== Rho GTPase activating protein 1 (ARHGAP1), Gallus gallus [A0A1D5PN07] ==

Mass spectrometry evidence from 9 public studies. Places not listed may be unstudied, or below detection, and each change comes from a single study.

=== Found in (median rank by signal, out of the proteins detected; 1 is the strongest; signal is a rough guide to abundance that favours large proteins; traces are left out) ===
chondrogenic micromass culture — #550 of 5900 (1 study)
midbrain — #700 of 5800 (1 study)
embryonic fibroblasts — #450 of 2300 (1 study)
brain — #1000 of 6300 (1 study)
DT40 cells — #960 of 5100 (2 studies, 740 to 1200)
bursa of Fabricius (Gallus gallus with Reticuloendotheliosis virus) — #1700 of 5600 (1 study)
liver — #2000 of 5300 (1 study)

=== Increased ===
day 15 vs day 1 of chondrogenic culture — chondrogenic micromass cultures from chicken embryonic limb bud chondroprogenitor cells — 2.1-fold (n=3)
day 6 vs day 1 of chondrogenic culture — chondrogenic micromass cultures from chicken embryonic limb bud chondroprogenitor cells — 2.1-fold (n=3)

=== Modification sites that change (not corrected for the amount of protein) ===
S254 phosphorylation (A0A1D5PN07): diapause (cold storage at 16 °C for about a week) vs fresh — chicken embryos (blastoderm) — 1.7-fold higher (n=3)
S254 phosphorylation (A0A1D5PN07): 4 h incubation at 37.8 °C vs diapause — chicken embryos (blastoderm) — 1.4-fold lower (n=3)